**LOC725756 – Beta-galactosidase in Apis mellifera**

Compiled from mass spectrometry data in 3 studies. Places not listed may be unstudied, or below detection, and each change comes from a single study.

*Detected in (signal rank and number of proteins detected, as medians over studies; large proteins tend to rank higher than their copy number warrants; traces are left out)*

• venom	no. 37 of 450 (1 study)
• whole body	no. 390 of 1700 (1 study)
• sperm	no. 1900 of 3400 (1 study)